# PRDX4 – Thioredoxin domain-containing protein, Gallus gallus

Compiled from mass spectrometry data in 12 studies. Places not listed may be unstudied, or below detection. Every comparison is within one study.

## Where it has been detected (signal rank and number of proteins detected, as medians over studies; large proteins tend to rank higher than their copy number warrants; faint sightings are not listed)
- chondrogenic micromass culture [#72 of 5900 (1 study)]
- embryonic fibroblasts [#140 of 2300 (1 study)]
- midbrain [#460 of 5800 (1 study)]
- liver [#440 of 3300 (2 studies, 310 to 580)]
- DT40 cells [#700 of 5100 (2 studies, 530 to 880)]
- bursa of Fabricius (Gallus gallus with Reticuloendotheliosis virus) [#790 of 5600 (1 study)]
- breast muscle [#430 of 1300 (1 study)]
- brain [#980 of 6300 (1 study)]

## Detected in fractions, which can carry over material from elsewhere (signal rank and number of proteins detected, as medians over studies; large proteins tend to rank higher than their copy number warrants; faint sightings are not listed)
- pectoralis major muscle, sarcoplasmic reticulum [#250 of 1700 (1 study)]

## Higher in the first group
- chondrogenic micromass cultures from chicken embryonic limb bud chondroprogenitor cells; day 15 vs day 1 of chondrogenic culture: 3.8-fold (n=3)
- chondrogenic micromass cultures from chicken embryonic limb bud chondroprogenitor cells; day 6 vs day 1 of chondrogenic culture: 2.5-fold (n=3)

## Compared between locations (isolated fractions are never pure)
- Gallus gallus embryo cells; migrasomes (collagen) vs cell body: 3.3-fold higher (n=3)
- Gallus gallus embryo cells; migrasomes (trypsin) vs cell body: 3.5-fold higher (n=2)